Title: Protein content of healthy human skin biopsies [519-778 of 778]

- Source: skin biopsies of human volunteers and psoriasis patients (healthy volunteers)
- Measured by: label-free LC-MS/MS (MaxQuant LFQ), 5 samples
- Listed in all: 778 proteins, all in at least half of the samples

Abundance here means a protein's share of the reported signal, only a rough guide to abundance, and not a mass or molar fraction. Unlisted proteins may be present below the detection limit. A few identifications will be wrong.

519. ANXA11  64 ppm, found in 4 of 5
520. DECR1  62 ppm, found in 4 of 5
521. ATP5PB  62 ppm, found in 4 of 5
522. COL6A5  62 ppm, found in 4 of 5
523. PABPC1  62 ppm
524. CRIP1  61 ppm, found in 4 of 5
525. PSMB5  61 ppm
526. EIF2S3/EIF2S3B  61 ppm, found in 4 of 5
527. ESD  60 ppm, found in 4 of 5
528. ALYREF  60 ppm
529. SQOR  60 ppm, found in 4 of 5
530. SCP2  59 ppm
531. ITGB4  59 ppm
532. RAB11B/RAB11A  59 ppm
533. HSD17B10  58 ppm, found in 4 of 5
534. CIRBP  58 ppm, found in 4 of 5
535. ECHS1  58 ppm, found in 4 of 5
536. HNRNPF  58 ppm, found in 4 of 5
537. PSMA1  58 ppm, found in 4 of 5
538. ANXA8L1  56 ppm
539. CBR3  56 ppm, found in 3 of 5
540. H2AC21  56 ppm, found in 3 of 5
541. DBNL  56 ppm, found in 4 of 5
542. RTCB  56 ppm, found in 4 of 5
543. DCTN2  56 ppm, found in 4 of 5
544. H2BC11  56 ppm, found in 3 of 5
545. CAPZA2  55 ppm, found in 4 of 5
546. CRYZ  55 ppm
547. NPEPPS  55 ppm, found in 4 of 5
548. SPTA1  55 ppm, found in 4 of 5
549. EPHX1  55 ppm
550. ATP5F1C  54 ppm, found in 4 of 5
551. CAST  54 ppm
552. ASS1  54 ppm, found in 4 of 5
553. ARPC5  53 ppm
554. DDAH2  53 ppm
555. AHCY  53 ppm, found in 4 of 5
556. FH  53 ppm
557. AGT  53 ppm, found in 4 of 5
558. CORO1C  53 ppm
559. GSTO1  53 ppm
560. COL18A1  52 ppm, found in 4 of 5
561. EEF1B2  52 ppm, found in 4 of 5
562. PSMC4  52 ppm, found in 4 of 5
563. NUMA1  52 ppm, found in 4 of 5
564. RPS17  52 ppm
565. ITGB1  51 ppm, found in 4 of 5
566. SERPINB12  51 ppm, found in 4 of 5
567. RPS21  51 ppm, found in 4 of 5
568. RPL35A  50 ppm, found in 4 of 5
569. TBCA  50 ppm, found in 4 of 5
570. C1QB  50 ppm, found in 4 of 5
571. DSTN  50 ppm, found in 4 of 5
572. TPD52L2  50 ppm, found in 4 of 5
573. HNRNPL  50 ppm
574. LOX  50 ppm, found in 3 of 5
575. BCAP31  50 ppm, found in 4 of 5
576. RPL37A  49 ppm, found in 3 of 5
577. CNN2  49 ppm
578. ALDH3A2  49 ppm, found in 4 of 5
579. SNCA  49 ppm, found in 4 of 5
580. CAND1  49 ppm, found in 4 of 5
581. NACA  48 ppm
582. DDX17  48 ppm, found in 4 of 5
583. ACO1  48 ppm, found in 4 of 5
584. CMPK1  48 ppm
585. TMPO  48 ppm, found in 4 of 5
586. PSMA4  48 ppm, found in 4 of 5
587. HSD17B4  47 ppm, found in 4 of 5
588. PDIA4  47 ppm, found in 3 of 5
589. PFKL  47 ppm, found in 4 of 5
590. SLC25A3  47 ppm
591. GLO1  46 ppm, found in 4 of 5
592. IGHV3-74  46 ppm, found in 3 of 5
593. APRT  46 ppm, found in 4 of 5
594. RPS24  46 ppm
595. IVL  46 ppm, found in 4 of 5
596. KRT8  46 ppm, found in 3 of 5
597. RBMX  45 ppm, found in 4 of 5
598. ACAA2  45 ppm
599. LAMC1  45 ppm, found in 4 of 5
600. NID1  45 ppm, found in 4 of 5
601. PODN  45 ppm, found in 4 of 5
602. RPL34  44 ppm, found in 3 of 5
603. HNRNPH3  44 ppm, found in 4 of 5
604. HDGF  44 ppm, found in 4 of 5
605. HLA-A  44 ppm, found in 4 of 5
606. RPS28  44 ppm, found in 4 of 5
607. IMMT  44 ppm
608. ATP5PD  44 ppm, found in 3 of 5
609. C1S  44 ppm, found in 4 of 5
610. RBBP4  43 ppm, found in 4 of 5
611. SUB1  43 ppm, found in 4 of 5
612. CS  43 ppm
613. NSFL1C  43 ppm, found in 4 of 5
614. COX4I1  43 ppm, found in 3 of 5
615. PRDX4  43 ppm, found in 4 of 5
616. DPT  43 ppm, found in 3 of 5
617. KCTD12  43 ppm
618. ATIC  43 ppm, found in 4 of 5
619. SEC22B  42 ppm, found in 4 of 5
620. LAMB2  42 ppm, found in 3 of 5
621. YWHAH  42 ppm, found in 3 of 5
622. TRIM28  41 ppm, found in 4 of 5
623. CYBRD1  41 ppm
624. PSMD11  41 ppm, found in 4 of 5
625. PDLIM1  41 ppm, found in 3 of 5
626. CYB5R1  40 ppm, found in 4 of 5
627. GPX3  40 ppm, found in 4 of 5
628. RPS26/RPS26P11  40 ppm, found in 4 of 5
629. ABHD14B  40 ppm, found in 4 of 5
630. SYNCRIP  39 ppm, found in 4 of 5
631. OTUB1  38 ppm
632. SPTB  38 ppm, found in 4 of 5
633. HSPB6  38 ppm, found in 3 of 5
634. CLIC4  38 ppm, found in 4 of 5
635. VDAC3  37 ppm, found in 3 of 5
636. PSMB1  37 ppm, found in 4 of 5
637. C8A  37 ppm
638. PSMA6  36 ppm, found in 3 of 5
639. ST13/ST13P4  36 ppm, found in 3 of 5
640. PNP  36 ppm
641. CAPN2  36 ppm, found in 3 of 5
642. TUBB6  36 ppm, found in 4 of 5
643. PSMA3  36 ppm, found in 3 of 5
644. KIF5B  36 ppm
645. LASP1  36 ppm, found in 3 of 5
646. EIF3B  36 ppm, found in 4 of 5
647. AK1  36 ppm, found in 3 of 5
648. MYL1/MYL3  36 ppm, found in 3 of 5
649. PSMC5  35 ppm, found in 4 of 5
650. ATP2B4  35 ppm, found in 4 of 5
651. PPA1  35 ppm, found in 4 of 5
652. LYZ  35 ppm, found in 3 of 5
653. SDHA  35 ppm, found in 4 of 5
654. NUTF2  35 ppm, found in 3 of 5
655. UBE2V2  35 ppm, found in 3 of 5
656. ACSL1  34 ppm, found in 3 of 5
657. PGRMC2  34 ppm, found in 4 of 5
658. FBLN2  34 ppm, found in 4 of 5
659. GRHPR  34 ppm, found in 3 of 5
660. ARHGAP1  33 ppm, found in 4 of 5
661. CAVIN2  33 ppm, found in 3 of 5
662. SERPINF2  33 ppm, found in 4 of 5
663. REEP5  33 ppm
664. RPN1  33 ppm, found in 4 of 5
665. FHL1  32 ppm, found in 4 of 5
666. Myosin-reactive immunoglobulin heavy chain variable region (Q9UL90)  32 ppm, found in 3 of 5
667. TXNDC5  32 ppm, found in 4 of 5
668. COL6A6  32 ppm, found in 3 of 5
669. PTBP1  32 ppm, found in 3 of 5
670. S100A7  32 ppm
671. SNX3  31 ppm, found in 4 of 5
672. C6  31 ppm
673. HNRNPUL2  31 ppm, found in 3 of 5
674. HRV Fab 027-VL (A2IPI6)  31 ppm, found in 3 of 5
675. ETFA  31 ppm, found in 3 of 5
676. MPZ  31 ppm, found in 3 of 5
677. ITIH3  31 ppm, found in 3 of 5
678. FARSB  30 ppm, found in 4 of 5
679. AKR1B1  30 ppm, found in 3 of 5
680. GNB2  30 ppm, found in 4 of 5
681. ATP6V1A  30 ppm, found in 3 of 5
682. RALY  29 ppm, found in 4 of 5
683. LTA4H  29 ppm, found in 3 of 5
684. GSTK1  29 ppm, found in 4 of 5
685. AOC3  29 ppm, found in 4 of 5
686. PRKCSH  29 ppm, found in 3 of 5
687. RTN4  28 ppm
688. SRSF1  28 ppm, found in 3 of 5
689. DST  28 ppm, found in 4 of 5
690. RAB10  28 ppm
691. SRSF3  28 ppm, found in 3 of 5
692. EPB41  28 ppm, found in 3 of 5
693. PGM1  28 ppm, found in 3 of 5
694. PPP1CA  28 ppm, found in 3 of 5
695. COX2  27 ppm, found in 3 of 5
696. KPNB1  27 ppm, found in 4 of 5
697. EIF4A3  27 ppm, found in 3 of 5
698. TAF15  27 ppm, found in 4 of 5
699. EHD4  27 ppm, found in 3 of 5
700. MTPN  27 ppm, found in 3 of 5
701. EIF3I  27 ppm, found in 4 of 5
702. EPRS1  27 ppm, found in 3 of 5
703. G3BP1  26 ppm, found in 4 of 5
704. EIF3A  26 ppm, found in 4 of 5
705. AKR1C2  26 ppm, found in 3 of 5
706. PLIN1  26 ppm, found in 3 of 5
707. UGP2  26 ppm, found in 3 of 5
708. C8B  26 ppm, found in 4 of 5
709. THBS1  25 ppm, found in 4 of 5
710. HNRNPAB  25 ppm, found in 3 of 5
711. SNRPB/SNRPN  25 ppm, found in 3 of 5
712. ETFB  25 ppm, found in 4 of 5
713. PAFAH1B1  24 ppm, found in 3 of 5
714. YBX1  24 ppm, found in 4 of 5
715. PCMT1  24 ppm, found in 3 of 5
716. FBLN1  24 ppm, found in 3 of 5
717. PRPS1/PRPS1L1  23 ppm, found in 3 of 5
718. IGHG4  23 ppm, found in 3 of 5
719. FKBP3  23 ppm, found in 3 of 5
720. IgG H chain (S6BGE0)  23 ppm, found in 3 of 5
721. SNX6  23 ppm, found in 4 of 5
722. MAT2A  23 ppm, found in 3 of 5
723. FUS  23 ppm, found in 3 of 5
724. SEC31A  23 ppm, found in 3 of 5
725. FAU  23 ppm, found in 3 of 5
726. MYLK  22 ppm, found in 3 of 5
727. DARS1  22 ppm, found in 3 of 5
728. ATL3  22 ppm, found in 4 of 5
729. EIF2S1  22 ppm, found in 3 of 5
730. RAB2A/RAB2B  21 ppm, found in 4 of 5
731. AP2A2  21 ppm, found in 3 of 5
732. NAPA  21 ppm
733. SORD  21 ppm, found in 3 of 5
734. DDOST  21 ppm, found in 3 of 5
735. NDUFS1  21 ppm, found in 3 of 5
736. VPS4B  21 ppm, found in 3 of 5
737. PAICS  21 ppm, found in 3 of 5
738. ITGA6  20 ppm, found in 3 of 5
739. COPA  20 ppm, found in 3 of 5
740. NSF  20 ppm, found in 4 of 5
741. PSMB3  20 ppm, found in 3 of 5
742. RAB1B  20 ppm, found in 3 of 5
743. ALDH7A1  19 ppm, found in 3 of 5
744. ERH  19 ppm, found in 3 of 5
745. ARPC1A  19 ppm, found in 3 of 5
746. SEPTIN10  18 ppm, found in 3 of 5
747. CDH1  18 ppm, found in 3 of 5
748. EFHD2  18 ppm, found in 4 of 5
749. ASPH  17 ppm, found in 3 of 5
750. PSMC1  17 ppm, found in 3 of 5
751. TWF2  17 ppm, found in 3 of 5
752. AKR7A2  17 ppm, found in 3 of 5
753. PRKACA/PRKACB  16 ppm, found in 3 of 5
754. CALU  16 ppm, found in 3 of 5
755. KRT9  16 ppm, found in 3 of 5
756. NIBAN2  16 ppm, found in 3 of 5
757. FLNC  16 ppm, found in 4 of 5
758. ALDH3A1  16 ppm, found in 3 of 5
759. PDXK  16 ppm, found in 3 of 5
760. CNDP2  15 ppm, found in 3 of 5
761. DNM2  15 ppm, found in 3 of 5
762. PCYOX1  15 ppm, found in 3 of 5
763. ACLY  15 ppm, found in 3 of 5
764. C1QBP  15 ppm, found in 3 of 5
765. HMGN4  15 ppm, found in 3 of 5
766. PYGL  14 ppm, found in 3 of 5
767. TNKS1BP1  14 ppm, found in 3 of 5
768. SNRPD3  13 ppm, found in 4 of 5
769. C1R  13 ppm, found in 4 of 5
770. SH3GLB2  13 ppm, found in 3 of 5
771. DCXR  13 ppm, found in 3 of 5
772. ILK  11 ppm, found in 3 of 5
773. SAA4  11 ppm, found in 3 of 5
774. KTN1  11 ppm, found in 3 of 5
775. SMAP  10 ppm, found in 3 of 5
776. PCOLCE  9.4 ppm, found in 3 of 5
777. SARS1  9 ppm, found in 3 of 5
778. PEA15  9 ppm, found in 3 of 5